TG 17:1_18:1_18:2

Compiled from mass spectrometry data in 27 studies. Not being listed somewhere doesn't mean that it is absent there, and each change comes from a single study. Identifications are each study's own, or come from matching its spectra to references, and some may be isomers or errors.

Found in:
liver (Mus musculus) — 4 studies
blood plasma (Homo sapiens) — 2 studies
MIA PaCa-2 cells (Homo sapiens) — 2 studies
ear skin (Mus musculus) — 2 studies
blood serum (Mus musculus) — 2 studies
Angus cells (Canis lupus familiaris) — 1 study
C2 cells (Canis lupus familiaris) — 1 study
CML6M cells (Canis lupus familiaris) — 1 study
CMT12 cells (Canis lupus familiaris) — 1 study
CMT27 cells (Canis lupus familiaris) — 1 study
D17 cells (Canis lupus familiaris) — 1 study
Moresco cells (Canis lupus familiaris) — 1 study
OSA8 cells (Canis lupus familiaris) — 1 study
Tyler1 cells (Canis lupus familiaris) — 1 study
whole body (Haemonchus contortus) — 1 study
jejunum lumen (Homo sapiens) — 1 study
bone (Homo sapiens) — 1 study
A375 cells (Homo sapiens) — 1 study
PANC-1 cells (Homo sapiens) — 1 study
Hep3B cells (Homo sapiens) — 1 study
white adipose tissue (Homo sapiens) — 1 study
adrenal gland (Mus musculus) — 1 study
brown adipose tissue (Mus musculus) — 1 study
eye (Mus musculus) — 1 study
kidney (Mus musculus) — 1 study
skeletal muscle (Mus musculus) — 1 study
small intestine (Mus musculus) — 1 study
testis (Mus musculus) — 1 study
white adipose tissue (Mus musculus) — 1 study
blood plasma (Mus musculus) — 1 study
basal ganglia (Mus musculus) — 1 study
cerebellum (Mus musculus) — 1 study
cerebral cortex (Mus musculus) — 1 study
hippocampus (Mus musculus) — 1 study
hypothalamus (Mus musculus) — 1 study
medulla (Mus musculus) — 1 study
midbrain (Mus musculus) — 1 study
olfactory bulb (Mus musculus) — 1 study
pons (Mus musculus) — 1 study
thalamus (Mus musculus) — 1 study
adipose tissue (Mus musculus) — 1 study
inguinal adipose tissue (Mus musculus) — 1 study
perigonadal adipose tissue (Mus musculus) — 1 study
heart (Mus musculus) — 1 study
liver tumor (Mus musculus) — 1 study
CD8+ T cells (Mus musculus) — 1 study
perigonadal white adipose tissue (Mus musculus) — 1 study
brain (Mus musculus) — 1 study

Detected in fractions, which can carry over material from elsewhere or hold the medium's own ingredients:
heart, mitochondria (Mus musculus) — 1 study
skeletal muscle, mitochondria (Mus musculus) — 1 study
blood plasma, lipoprotein fractions (Mus musculus) — 1 study

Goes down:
high-fat diet vs chow diet, both with plain water — serum of adult male C57BL/6 mice — 1.6x (n=11)
whole-body Gclc knockout vs wild type, both tamoxifen-treated — serum of adult mice — 7.6x (n=4)
Spade vs wild type at 8 weeks — ear skin of mice at 8 weeks of age — 1.6x (n=4)
Spade vs wild type at 10 weeks — ear skin of mice at 10 weeks of age — 3.1x (n=3)